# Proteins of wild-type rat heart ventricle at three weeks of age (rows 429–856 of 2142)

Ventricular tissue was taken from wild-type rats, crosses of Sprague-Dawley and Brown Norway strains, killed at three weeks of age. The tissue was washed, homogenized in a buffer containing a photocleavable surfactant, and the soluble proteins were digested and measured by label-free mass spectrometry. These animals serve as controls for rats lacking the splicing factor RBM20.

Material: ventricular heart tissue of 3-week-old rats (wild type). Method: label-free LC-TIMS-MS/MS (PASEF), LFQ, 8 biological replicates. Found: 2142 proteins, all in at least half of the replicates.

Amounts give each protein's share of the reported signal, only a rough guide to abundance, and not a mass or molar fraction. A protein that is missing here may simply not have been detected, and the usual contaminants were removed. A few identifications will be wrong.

Gene	Protein id	Protein	Abundance (ppm)
Jph2	Q2PS20	Junctophilin-2	240
Gmpr	Q9Z244	GMP reductase 1	240
Tkt	P50137	Transketolase	240
Rpl6	P21533	Large ribosomal subunit protein eL6	240
Bcat2	O35854	Branched-chain-amino-acid aminotransferase, mitochondrial	240
Igg-2a	P20760	Ig gamma-2A chain C region	240
Septin2	Q91Y81	Septin-2	240
Tst	P24329	Thiosulfate sulfurtransferase	240
Grpel1	P97576	GrpE protein homolog 1, mitochondrial	230
Mlip	A0A096MK47	Muscular LMNA-interacting protein	230
Kpnb1	P52296	Importin subunit beta-1	230
Rpl18	P12001	Large ribosomal subunit protein eL18	230
Rpl11	P62914	Large ribosomal subunit protein uL5	230
Ppib	P24368	Peptidyl-prolyl cis-trans isomerase B	230
Rpl12	P23358	Large ribosomal subunit protein uL11	230
Dctn2	Q6AYH5	Dynactin subunit 2	230
Prkaca	P27791	cAMP-dependent protein kinase catalytic subunit alpha	230
Ezr	P31977	Ezrin	230
Rps21	P05765	Small ribosomal subunit protein eS21	230
Mt-nd4	P05508	NADH-ubiquinone oxidoreductase chain 4	230
Psmd1	O88761	26S proteasome non-ATPase regulatory subunit 1	220
Dstn	Q7M0E3	Destrin	220
Myh10	Q9JLT0	Myosin-10	220
Fga	P06399	Fibrinogen alpha chain	220
Nmt1	Q8K1Q0	Glycylpeptide N-tetradecanoyltransferase 1	220
Ddx39b	Q63413	Spliceosome RNA helicase Ddx39b	220
Rmdn1	Q4G069	Regulator of microtubule dynamics protein 1	220
Psmd2	Q4FZT9	26S proteasome non-ATPase regulatory subunit 2	220
Gys1	A2RRU1	Glycogen [starch] synthase, muscle	220
Dcn	Q01129	Decorin	220
Tpm4	P09495	Tropomyosin alpha-4 chain	220
Nsfl1c	O35987	NSFL1 cofactor p47	220
Eloc	P83941	Elongin-C	220
Macroh2a1	Q02874	Core histone macro-H2A.1	210
Ube2n	Q9EQX9	Ubiquitin-conjugating enzyme E2 N	210
Ppp1cb	P62142	Serine/threonine-protein phosphatase PP1-beta catalytic subunit	210
Myo18a	D3ZFD0	Unconventional myosin-XVIIIa	210
Arf3/Arf1/Arf2	P61206	ADP-ribosylation factor 3	210
Oat	P04182	Ornithine aminotransferase, mitochondrial	210
Rpl23a	P62752	Large ribosomal subunit protein uL23	210
Rack1	P63245	Small ribosomal subunit protein RACK1	210
S100a10	P05943	Protein S100-A10	210
Hsd17b4	P97852	Peroxisomal multifunctional enzyme type 2	210
Gdi1	P50398	Rab GDP dissociation inhibitor alpha	210
Pacsin2	Q9QY17	Protein kinase C and casein kinase substrate in neurons 2 protein	210
Gfm1	Q07803	Elongation factor G, mitochondrial	210
Tmpo	Q62733	Lamina-associated polypeptide 2, isoform beta	210
Rps2	P27952	Small ribosomal subunit protein uS5	210
Hint1	P62959	Adenosine 5'-monophosphoramidase HINT1	210
Snd1	Q66X93	Staphylococcal nuclease domain-containing protein 1	210
Psmc5	P62198	26S proteasome regulatory subunit 8	200
Akr1c15	D3ZF77	Aldo-keto reductase family 1 member C15	200
Gyg1	O08730	Glycogenin-1	200
Cand2	Q9R0L4	Cullin-associated NEDD8-dissociated protein 2	200
Cdc37	Q63692	Hsp90 co-chaperone Cdc37	200
Hibch	Q5XIE6	3-hydroxyisobutyryl-CoA hydrolase, mitochondrial	200
Macf1	D3ZHV2	Microtubule-actin cross-linking factor 1	200
H2az1	P0C0S7	Histone H2A.Z	200
Rps20	P60868	Small ribosomal subunit protein uS10	200
Ak3	P29411	GTP:AMP phosphotransferase AK3, mitochondrial	200
Gnb2	P54313	Guanine nucleotide-binding protein G(I)/G(S)/G(T) subunit beta-2	200
Tpp2	Q64560	Tripeptidyl-peptidase 2	200
Rpl10	Q6PDV7	Large ribosomal subunit protein uL16	200
Cp	P13635	Ceruloplasmin	200
Psap	P10960	Prosaposin	190
Mlycd	Q920F5	Malonyl-CoA decarboxylase, mitochondrial	190
Rps19	P17074	Small ribosomal subunit protein eS19	190
Rars1	P40329	Arginine--tRNA ligase, cytoplasmic	190
Afp	P02773	Alpha-fetoprotein	190
Dhrs4	Q8VID1	Dehydrogenase/reductase SDR family member 4	190
Rpl9	P17077	Large ribosomal subunit protein uL6	190
Hp1bp3	Q6P747	Heterochromatin protein 1-binding protein 3	190
Rpl23	P62832	Large ribosomal subunit protein uL14	190
Gmps	Q4V7C6	GMP synthase [glutamine-hydrolyzing]	190
Cdc42	Q8CFN2	Cell division control protein 42 homolog	190
Tagln	P31232	Transgelin	190
Nampt	Q80Z29	Nicotinamide phosphoribosyltransferase	190
Smpx	Q925F0	Small muscular protein	180
Mt-nd1	P03889	NADH-ubiquinone oxidoreductase chain 1	180
Eif3j	A0JPM9	Eukaryotic translation initiation factor 3 subunit J	180
Ddx1	Q641Y8	ATP-dependent RNA helicase DDX1	180
Txn	P11232	Thioredoxin	180
Esd	B0BNE5	S-formylglutathione hydrolase	180
Apob	Q7TMA5	Apolipoprotein B-100	180
Myh11	Q63862	Myosin-11	180
Psmd11	F1LMZ8	26S proteasome non-ATPase regulatory subunit 11	180
Gpd1	O35077	Glycerol-3-phosphate dehydrogenase [NAD(+)], cytoplasmic	180
Sh3glb1	Q6AYE2	Endophilin-B1	180
Hnrnpa1	P04256	Heterogeneous nuclear ribonucleoprotein A1	180
Klhl41	Q9ER30	Kelch-like protein 41	180
Atp5f1e	P29418	ATP synthase F(1) complex subunit epsilon, mitochondrial	180
Fgg	P02680	Fibrinogen gamma chain	180
Qdpr	P11348	Dihydropteridine reductase	180
Cpt1a	P32198	Carnitine O-palmitoyltransferase 1, liver isoform	180
Stoml2	Q4FZT0	Stomatin-like protein 2, mitochondrial	180
Camk2d	P15791	Calcium/calmodulin-dependent protein kinase type II subunit delta	180
Parp1	P27008	Poly [ADP-ribose] polymerase 1	180
Rab14	P61107	Ras-related protein Rab-14	170
Rlc-a	P13832	Myosin regulatory light chain RLC-A	170
Coq3	Q63159	Ubiquinone biosynthesis O-methyltransferase, mitochondrial	170
Prkar2a	P12368	cAMP-dependent protein kinase type II-alpha regulatory subunit	170
Timm9	Q9WV97	Mitochondrial import inner membrane translocase subunit Tim9	170
Psme1	Q63797	Proteasome activator complex subunit 1	170
Caprin1	Q5M9G3	Caprin-1	170
Slk	O08815	STE20-like serine/threonine-protein kinase	170
Stx6	Q63635	Syntaxin-6	170
Hmgcs2	P22791	Hydroxymethylglutaryl-CoA synthase, mitochondrial	170
Vapa	Q9Z270	Vesicle-associated membrane protein-associated protein A	170
Copb1	P23514	Coatomer subunit beta	170
Nono	Q5FVM4	Non-POU domain-containing octamer-binding protein	170
Fgb	P14480	Fibrinogen beta chain	170
Tjp1	A0A0G2K2P5	Tight junction protein ZO-1	170
Qars1	Q66H61	Glutamine--tRNA ligase	170
Bgn	P47853	Biglycan	170
Hnrnpd	Q9JJ54	Heterogeneous nuclear ribonucleoprotein D0	170
Mecr	Q9Z311	Enoyl-[acyl-carrier-protein] reductase, mitochondrial	170
Rap1a	P62836	Ras-related protein Rap-1A	170
Nedd4	Q62940	E3 ubiquitin-protein ligase NEDD4	170
Slc16a1	P53987	Monocarboxylate transporter 1	170
Cap2	P52481	Adenylyl cyclase-associated protein 2	170
Hdlbp	Q9Z1A6	Vigilin	170
Mapk14	P70618	Mitogen-activated protein kinase 14	170
Rab2a	P05712	Ras-related protein Rab-2A	170
Fn1	P04937	Fibronectin	170
P08932	P08932	T-kininogen 2	170
Atp6v1b2	P62815	V-type proton ATPase subunit B, brain isoform	160
Taldo1	Q9EQS0	Transaldolase	160
Aldh4a1	P0C2X9	Delta-1-pyrroline-5-carboxylate dehydrogenase, mitochondrial	160
Ap2a2	P18484	AP-2 complex subunit alpha-2	160
Psmc1	P62193	26S proteasome regulatory subunit 4	160
Serbp1	Q6AXS5	SERPINE1 mRNA-binding protein 1	160
Clic1	Q6MG61	Chloride intracellular channel protein 1	160
Hnrnpc	G3V9R8	Heterogeneous nuclear ribonucleoprotein C	160
Rps15	P62845	Small ribosomal subunit protein uS19	160
Pfkp	P47860	ATP-dependent 6-phosphofructokinase, platelet type	160
Dnm2	P39052	Dynamin-2	160
Vars1	Q04462	Valine--tRNA ligase	160
Gstk1	P24473	Glutathione S-transferase kappa 1	160
Actr2	Q5M7U6	Actin-related protein 2	160
Rps27	Q71TY3	Small ribosomal subunit protein eS27	160
Golga4	Q5U4E6	Golgin subfamily A member 4	160
Septin7	Q9WVC0	Septin-7	160
Bzw2	Q9WTT7	eIF5-mimic protein 1	160
Anxa1	P07150	Annexin A1	160
Anp32a	P49911	Acidic leucine-rich nuclear phosphoprotein 32 family member A	160
Idh1	P41562	Isocitrate dehydrogenase [NADP] cytoplasmic	160
Glrx3	Q9JLZ1	Glutaredoxin-3	150
Rpl24	P83732	Large ribosomal subunit protein eL24	150
Rab7a	P09527	Ras-related protein Rab-7a	150
Rps28	P62859	Small ribosomal subunit protein eS28	150
Hspb7	Q9QUK5	Heat shock protein beta-7	150
Rpn2	P25235	Dolichyl-diphosphooligosaccharide--protein glycosyltransferase subunit 2	150
Por	P00388	NADPH--cytochrome P450 reductase	150
Vapb	Q9Z269	Vesicle-associated membrane protein-associated protein B	150
Copg1	Q4AEF8	Coatomer subunit gamma-1	150
C4	P08649	Complement C4	150
Lap3	Q68FS4	Cytosol aminopeptidase	150
Eif4a3	Q3B8Q2	Eukaryotic initiation factor 4A-III	150
Coro6	Q920J3	Coronin-6	150
Rps25	P62853	Small ribosomal subunit protein eS25	150
St13	P50503	Hsc70-interacting protein	150
Akr1a1	P51635	Aldo-keto reductase family 1 member A1	150
Ppp2cb/Ppp2ca	P62716	Serine/threonine-protein phosphatase 2A catalytic subunit beta isoform	150
Aars1	P50475	Alanine--tRNA ligase, cytoplasmic	150
Syncrip	Q7TP47	Heterogeneous nuclear ribonucleoprotein Q	150
Dars1	P15178	Aspartate--tRNA ligase, cytoplasmic	150
Pdlim3	Q66HS7	PDZ and LIM domain protein 3	150
Dynll1	P63170	Dynein light chain 1, cytoplasmic	140
Pura	P86252	Transcriptional activator protein Pur-alpha	140
Pa2g4	Q6AYD3	Proliferation-associated protein 2G4	140
Serpina3l	P05544	Serine protease inhibitor A3L	140
Ybx1	P62961	Y-box-binding protein 1	140
Cav1	P41350	Caveolin-1	140
Cspg4	Q00657	Chondroitin sulfate proteoglycan 4	140
Acot7	Q64559	Cytosolic acyl coenzyme A thioester hydrolase	140
Coq6	Q68FU7	Ubiquinone biosynthesis monooxygenase COQ6, mitochondrial	140
Arpc2	P85970	Actin-related protein 2/3 complex subunit 2	140
Wars1	Q6P7B0	Tryptophan--tRNA ligase, cytoplasmic	140
Ca1	B0BNN3	Carbonic anhydrase 1	140
Clybl	Q5I0K3	Citramalyl-CoA lyase, mitochondrial	140
Mat2a	P18298	S-adenosylmethionine synthase isoform type-2	140
Apbb1	P46933	Amyloid beta precursor protein binding family B member 1	140
Puf60	Q9WV25	Poly(U)-binding-splicing factor PUF60	140
Fahd2a	B2RYW9	Oxaloacetate tautomerase Fahd2a, mitochondrial	140
Dynlrb1	P62628	Dynein light chain roadblock-type 1	140
Elavl1	B5DF91	ELAV-like protein 1	140
Kank2	D3ZD05	KN motif and ankyrin repeat domain-containing protein 2	140
Tomm70	Q75Q39	Mitochondrial import receptor subunit TOM70	140
Mthfd1	P27653	C-1-tetrahydrofolate synthase, cytoplasmic	140
Plg	Q01177	Plasminogen	140
Ddost	Q641Y0	Dolichyl-diphosphooligosaccharide--protein glycosyltransferase 48 kDa subunit	140
Hrg	Q99PS8	Histidine-rich glycoprotein	130
Pls3	Q63598	Plastin-3	130
Timm44	O35094	Mitochondrial import inner membrane translocase subunit TIM44	130
Fhl1	Q9WUH4	Four and a half LIM domains protein 1	130
Rpl3	P21531	Large ribosomal subunit protein uL3	130
A2m	P06238	Alpha-2-macroglobulin	130
Rpl17	P24049	Large ribosomal subunit protein uL22	130
Fscn1	P85845	Fascin	130
Lilrb3l	A0A0G2KBC9	Leukocyte immunoglobulin-like receptor subfamily B member 3-like	130
A1i3	P14046	Alpha-1-inhibitor 3	130
Ndufb1	P0DN35	NADH dehydrogenase [ubiquinone] 1 beta subcomplex subunit 1	130
Tpr	F1MA98	Nucleoprotein TPR	130
Vat1	Q3MIE4	Synaptic vesicle membrane protein VAT-1 homolog	130
Prpf19	Q9JMJ4	Pre-mRNA-processing factor 19	130
Wdr7	Q9ERH3	WD repeat-containing protein 7	130
Itga7	Q63258	Integrin alpha-7	130
Slc8a1	Q01728	Sodium/calcium exchanger 1	130
Serpina3k	P05545	Serine protease inhibitor A3K	130
Pdcd6ip	Q9QZA2	Programmed cell death 6-interacting protein	130
Kars1	Q5XIM7	Lysine--tRNA ligase	130
Rnh1	P29315	Ribonuclease inhibitor	130
Psma1	P18420	Proteasome subunit alpha type-1	130
Txnl1	Q920J4	Thioredoxin-like protein 1	130
Arl6ip5	Q9ES40	PRA1 family protein 3	130
Tubb2a	P85108	Tubulin beta-2A chain	130
Strap	Q5XIG8	Serine-threonine kinase receptor-associated protein	130
Srsf2	Q6PDU1	Serine/arginine-rich splicing factor 2	130
Adh5	P12711	Alcohol dehydrogenase class-3	130
Snrnp200	F1LNJ2	U5 small nuclear ribonucleoprotein 200 kDa helicase	130
Gstz1	P57113	Maleylacetoacetate isomerase	130
Akr1c9	P23457	3-alpha-hydroxysteroid dehydrogenase	120
Banf1	Q9R1T1	Barrier-to-autointegration factor	120
Rpl8	P62919	Large ribosomal subunit protein uL2	120
Plaa	P54319	Phospholipase A-2-activating protein	120
Dctn1	P28023	Dynactin subunit 1	120
Hp	P06866	Haptoglobin	120
Atad3a	Q3KRE0	ATPase family AAA domain-containing protein 3A	120
Ywhaq	P68255	14-3-3 protein theta	120
Rps15a	P62246	Small ribosomal subunit protein uS8	120
Mrps31	B0BN56	Small ribosomal subunit protein mS31	120
H1-0	P43278	Histone H1.0	120
Ecsit	Q5XIC2	Evolutionarily conserved signaling intermediate in Toll pathway, mitochondrial	120
Sec31a	Q9Z2Q1	Protein transport protein Sec31A	120
Q642A4	Q642A4	UPF0598 protein C8orf82 homolog	120
Dync1i2	Q62871	Cytoplasmic dynein 1 intermediate chain 2	120
Psmb1	P18421	Proteasome subunit beta type-1	120
Psma5	P34064	Proteasome subunit alpha type-5	120
Set	Q63945	Protein SET	120
Crkl	Q5U2U2	Crk-like protein	120
Prkaa2	Q09137	5'-AMP-activated protein kinase catalytic subunit alpha-2	120
Bpnt1	Q9Z1N4	3'(2'),5'-bisphosphate nucleotidase 1	120
Rps11	P62282	Small ribosomal subunit protein uS17	120
Palmd	Q4KM62	Palmdelphin	120
Rpl27	P61354	Large ribosomal subunit protein eL27	120
Trim28	O08629	Transcription intermediary factor 1-beta	120
Akr7a2	Q8CG45	Aflatoxin B1 aldehyde reductase member 2	120
Ehd3	Q8R491	EH domain-containing protein 3	120
Gpc1	P35053	Glypican-1	120
Acy1a	Q6AYS7	Aminoacylase-1A	120
Rtcb	Q6AYT3	RNA-splicing ligase RtcB homolog	120
Trip12	F1LP64	E3 ubiquitin-protein ligase TRIP12	120
Abcb8	Q5RKI8	Mitochondrial potassium channel ATP-binding subunit	120
Rac1	Q6RUV5	Ras-related C3 botulinum toxin substrate 1	120
Tsg101	Q6IRE4	Tumor susceptibility gene 101 protein	120
F2	P18292	Prothrombin	120
Rock2	Q62868	Rho-associated protein kinase 2	110
Obsl1	D3ZZ80	Obscurin-like protein 1	110
Xpo1	Q80U96	Exportin-1	110
Cops4	Q68FS2	COP9 signalosome complex subunit 4	110
Prep	O70196	Prolyl endopeptidase	110
Nckap1	P55161	Nck-associated protein 1	110
Lmod2	A1A5Q0	Leiomodin-2	110
Atp1b3	Q63377	Sodium/potassium-transporting ATPase subunit beta-3	110
Akap2	Q5U301	A-kinase anchor protein 2	110
Ap1b1	P52303	AP-1 complex subunit beta-1	110
Pmpca	P20069	Mitochondrial-processing peptidase subunit alpha	110
Metap2	P38062	Methionine aminopeptidase 2	110
Itih3	Q63416	Inter-alpha-trypsin inhibitor heavy chain H3	110
Glod4	Q5I0D1	Glyoxalase domain-containing protein 4	110
Macrod1	Q8K4G6	ADP-ribose glycohydrolase MACROD1	110
Pnp	P85973	Purine nucleoside phosphorylase	110
Mapre1	Q66HR2	Microtubule-associated protein RP/EB family member 1	110
Psmb4	P34067	Proteasome subunit beta type-4	110
Paics	P51583	Bifunctional phosphoribosylaminoimidazole carboxylase/phosphoribosylaminoimidazole succinocarboxamide synthetase	110
Ppp1r12a	Q10728	Protein phosphatase 1 regulatory subunit 12A	110
Rhoa	P61589	Transforming protein RhoA	110
Lnpep	P97629	Leucyl-cystinyl aminopeptidase	110
Rabep2	Q62835	Rab GTPase-binding effector protein 2	110
Plcd1	P10688	1-phosphatidylinositol 4,5-bisphosphate phosphodiesterase delta-1	110
Septin11	B3GNI6	Septin-11	110
Eif2s1	P68101	Eukaryotic translation initiation factor 2 subunit 1	110
Hspb8	Q9EPX0	Heat shock protein beta-8	110
Coq5	Q4G064	2-methoxy-6-polyprenyl-1,4-benzoquinol methylase, mitochondrial	110
Cmpk1	Q4KM73	UMP-CMP kinase	110
Copb2	O35142	Coatomer subunit beta'	110
Eif4h	Q5XI72	Eukaryotic translation initiation factor 4H	110
Stat3	P52631	Signal transducer and activator of transcription 3	110
P01835	P01835	Ig kappa chain C region, B allele	110
Psma2	P17220	Proteasome subunit alpha type-2	110
Eif3b	Q4G061	Eukaryotic translation initiation factor 3 subunit B	110
Ahcy	P10760	Adenosylhomocysteinase	110
Crk	Q63768	Adapter molecule crk	110
Rpl31	P62902	Large ribosomal subunit protein eL31	100
Lypla1	P70470	Acyl-protein thioesterase 1	100
Fau	P62864	Small ribosomal subunit protein eS30	100
Psma3	P18422	Proteasome subunit alpha type-3	100
Gsk3b	P18266	Glycogen synthase kinase-3 beta	100
Hk2	P27881	Hexokinase-2	100
Eif3e	Q641X8	Eukaryotic translation initiation factor 3 subunit E	100
Arpc1b	O88656	Actin-related protein 2/3 complex subunit 1B	100
Prps1	P60892	Ribose-phosphate pyrophosphokinase 1	100
Pdk4	O54937	[Pyruvate dehydrogenase (acetyl-transferring)] kinase isozyme 4, mitochondrial	100
Sars1	Q6P799	Serine--tRNA ligase, cytoplasmic	100
Smarca4	Q8K1P7	SWI/SNF-related matrix-associated actin-dependent regulator of chromatin subfamily A member 4	100
Farsa	Q505J8	Phenylalanine--tRNA ligase alpha subunit	100
Eif2s3	P81795	Eukaryotic translation initiation factor 2 subunit 3, X-linked	100
Pbxip1	A2VD12	Pre-B-cell leukemia transcription factor-interacting protein 1	100
Ubr4	Q2TL32	E3 ubiquitin-protein ligase UBR4	100
Fkbp1a	Q62658	Peptidyl-prolyl cis-trans isomerase FKBP1A	100
Arcn1	Q66H80	Coatomer subunit delta	100
Spg7	Q7TT47	Mitochondrial inner membrane m-AAA protease component paraplegin	100
Mecp2	Q00566	Methyl-CpG-binding protein 2	100
Eif3c	B5DFC8	Eukaryotic translation initiation factor 3 subunit C	100
Psma4	P21670	Proteasome subunit alpha type-4	100
Txnrd2	Q9Z0J5	Thioredoxin reductase 2, mitochondrial	100
Trim54	Q5XIH6	Tripartite motif-containing protein 54	100
Acox1	P07872	Peroxisomal acyl-coenzyme A oxidase 1	100
Cndp2	Q6Q0N1	Cytosolic non-specific dipeptidase	100
Suox	Q07116	Sulfite oxidase, mitochondrial	99
Ca2	P27139	Carbonic anhydrase 2	99
Rnpep	O09175	Aminopeptidase B	99
Rps14	P13471	Small ribosomal subunit protein uS11	99
Fetub	Q9QX79	Fetuin-B	99
Ptpn11	P41499	Tyrosine-protein phosphatase non-receptor type 11	98
Eif3d	Q6AYK8	Eukaryotic translation initiation factor 3 subunit D	98
Ddb1	Q9ESW0	DNA damage-binding protein 1	98
Tmsb10	P63312	Thymosin beta-10	98
Capns1	Q64537	Calpain small subunit 1	98
Isoc1	Q6I7R3	Isochorismatase domain-containing protein 1	98
Capza1	B2GUZ5	F-actin-capping protein subunit alpha-1	98
Nid1	P08460	Nidogen-1	98
Pcyox1	Q99ML5	Prenylcysteine oxidase 1	98
Serpina3n	P09006	Serine protease inhibitor A3N	98
Myl4	P17209	Myosin light chain 4	98
Atad1	Q505J9	Outer mitochondrial transmembrane helix translocase	98
Uso1	P41542	General vesicular transport factor p115	97
Lrp1	G3V928	Prolow-density lipoprotein receptor-related protein 1	97
Rpl13a	P35427	Large ribosomal subunit protein uL13	97
Mtfr1l	Q5XII9	Mitochondrial fission regulator 1-like	97
Cops8	Q6P4Z9	COP9 signalosome complex subunit 8	96
Tuba8	Q6AY56	Tubulin alpha-8 chain	96
Kyat3	Q58FK9	Kynurenine--oxoglutarate transaminase 3	96
Mavs	Q66HG9	Mitochondrial antiviral-signaling protein	96
Slc12a7	Q5RK27	Solute carrier family 12 member 7	95
Tsfm	Q9QYU2	Elongation factor Ts, mitochondrial	95
Uggt1	Q9JLA3	UDP-glucose:glycoprotein glucosyltransferase 1	95
Ppp2r1b	Q4QQT4	Serine/threonine-protein phosphatase 2A 65 kDa regulatory subunit A beta isoform	95
Ddah2	Q6MG60	Putative hydrolase DDAH2	94
Ppp1r7	Q5HZV9	Protein phosphatase 1 regulatory subunit 7	94
Ppp2r2a	P36876	Serine/threonine-protein phosphatase 2A 55 kDa regulatory subunit B alpha isoform	94
Rpl22	P47198	Large ribosomal subunit protein eL22	94
Gna11	Q9JID2	Guanine nucleotide-binding protein subunit alpha-11	94
Myzap	Q5EB94	Myocardial zonula adherens protein	93
Khsrp	Q99PF5	Far upstream element-binding protein 2	93
Ptma	P06302	Prothymosin alpha	93
Sarnp	Q498U4	SAP domain-containing ribonucleoprotein	93
Sord	P27867	Sorbitol dehydrogenase	93
Rpl19	P84100	Large ribosomal subunit protein eL19	93
Qki	Q91XU1	KH domain-containing RNA-binding protein QKI	93
Smc1a	Q9Z1M9	Structural maintenance of chromosomes protein 1A	92
Xirp2	Q71LX6	Xin actin-binding repeat-containing protein 2	92
Ak4	Q9WUS0	Adenylate kinase 4, mitochondrial	91
Tomm40	Q75Q40	Mitochondrial import receptor subunit TOM40 homolog	91
Afm	P36953	Afamin	91
Auh	F1LU71	Methylglutaconyl-CoA hydratase, mitochondrial	90
Nqo2	Q6AY80	Ribosyldihydronicotinamide dehydrogenase [quinone]	90
Gda	Q9WTT6	Guanine deaminase	90
Anp32b	Q9EST6	Acidic leucine-rich nuclear phosphoprotein 32 family member B	89
Xpnpep1	O54975	Xaa-Pro aminopeptidase 1	89
Popdc1	Q3BCU4	Popeye domain-containing protein 1	89
Pcna	P04961	Proliferating cell nuclear antigen	88
Tmed10	Q63584	Transmembrane emp24 domain-containing protein 10	88
Bckdhb	P35738	2-oxoisovalerate dehydrogenase subunit beta, mitochondrial	88
Ola1	A0JPJ7	Obg-like ATPase 1	87
Dpp7	Q9EPB1	Dipeptidyl peptidase 2	87
Fdxr	P56522	NADPH:adrenodoxin oxidoreductase, mitochondrial	87
Rpl27a	P18445	Large ribosomal subunit protein uL15	87
Fxr1	Q5XI81	RNA-binding protein FXR1	87
Thop1	P24155	Thimet oligopeptidase	86
Armc10	B1WBW4	Armadillo repeat-containing protein 10	86
Add1	Q63028	Alpha-adducin	85
Isoc2	Q5U3Z3	Isochorismatase domain-containing protein 2	85
Trim55	Q5PQN5	Tripartite motif-containing protein 55	85
Fkbp4	Q9QVC8	Peptidyl-prolyl cis-trans isomerase FKBP4	85
Mt-co1	P05503	Cytochrome c oxidase subunit 1	85
Pdia4	P38659	Protein disulfide-isomerase A4	85
Sec13	Q5XFW8	Protein SEC13 homolog	84
Septin9	Q9QZR6	Septin-9	84
Slc25a42	P0C546	Mitochondrial coenzyme A transporter SLC25A42	83
Nploc4	Q9ES54	Nuclear protein localization protein 4 homolog	83
Gnb1	P54311	Guanine nucleotide-binding protein G(I)/G(S)/G(T) subunit beta-1	83
Phyh	P57093	Phytanoyl-CoA dioxygenase, peroxisomal	83
Gtpbp1	D2XV59	GTP-binding protein 1	83
Top2a	P41516	DNA topoisomerase 2-alpha	83
Purb	Q68A21	Transcriptional regulator protein Pur-beta	83
Gpd2	P35571	Glycerol-3-phosphate dehydrogenase, mitochondrial	83
Adprhl1	Q5XIB3	Inactive ADP-ribosyltransferase ARH2	83
Rps10	P63326	Small ribosomal subunit protein eS10	82
Stx12	G3V7P1	Syntaxin-12	82
Ide	P35559	Insulin-degrading enzyme	82
Ogt	P56558	UDP-N-acetylglucosamine--peptide N-acetylglucosaminyltransferase 110 kDa subunit	82
Timm23	O35093	Mitochondrial import inner membrane translocase subunit Tim23	82
Timm21	Q5U2X7	Mitochondrial import inner membrane translocase subunit Tim21	82
Lta4h	P30349	Leukotriene A-4 hydrolase	82
Nenf	Q6IUR5	Neudesin	82
Rala	P63322	Ras-related protein Ral-A	81
As3mt	Q8VHT6	Arsenite methyltransferase	81
Sfxn3	Q9JHY2	Sideroflexin-3	81
Dhodh	Q63707	Dihydroorotate dehydrogenase (quinone), mitochondrial	81
Timm8b	P62078	Mitochondrial import inner membrane translocase subunit Tim8 B	81
Tmem126a	Q5HZA9	Transmembrane protein 126A	81
Cd81	Q62745	CD81 antigen	80
Nid2	B5DFC9	Nidogen-2	80
Nucb1	Q63083	Nucleobindin-1	80
Synj2bp	Q9WVJ4	Synaptojanin-2-binding protein	80
Fam210a	Q5XIJ4	Protein FAM210A	79
Ruvbl1	P60123	RuvB-like 1	79
Rbmxrtl/Rbmxl1	P84586	RNA-binding motif protein, X chromosome retrogene-like	79
Sar1b	Q5HZY2	Small COPII coat GTPase SAR1B	79
Rps29	P62275	Small ribosomal subunit protein uS14	79
Mpc1	P63031	Mitochondrial pyruvate carrier 1	79
D2hgdh	P84850	D-2-hydroxyglutarate dehydrogenase, mitochondrial	78
Gnb3	P52287	Guanine nucleotide-binding protein G(I)/G(S)/G(T) subunit beta-3	78
Gstm7	P08009	Glutathione S-transferase Mu 7	78
Cul5	Q9JJ31	Cullin-5	78
Timm10	P62074	Mitochondrial import inner membrane translocase subunit Tim10	78
Mfn1	Q8R4Z9	Mitofusin-1	78